**BT_1486 (Quinoprotein amine dehydrogenase-like protein) in Bacteroides thetaiotaomicron**

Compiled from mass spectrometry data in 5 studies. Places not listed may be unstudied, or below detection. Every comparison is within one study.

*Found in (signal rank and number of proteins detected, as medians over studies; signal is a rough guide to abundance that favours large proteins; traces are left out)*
cultured cells (Bacteroides thetaiotaomicron with Agathobacter rectalis); no. 570 of 2000 (1 study)
cultured cells; no. 690 of 2000 (3 studies, 450 to 720)

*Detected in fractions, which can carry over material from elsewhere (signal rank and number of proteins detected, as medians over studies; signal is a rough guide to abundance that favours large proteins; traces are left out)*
cultured cells, outer membrane vesicles; no. 29 of 760 (1 study)
cultured cells, membranes; no. 73 of 3200 (1 study)

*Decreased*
egg-white protein vs glucose as sole carbon source — Bacteroides thetaiotaomicron VPI-5482 cultures in minimal medium — 6.5× (n=3)
mucin vs glucose as sole carbon source — Bacteroides thetaiotaomicron VPI-5482 cultures in minimal medium — 15× (n=3)
soy protein vs glucose as sole carbon source — Bacteroides thetaiotaomicron VPI-5482 cultures in minimal medium — 8.9× (n=3)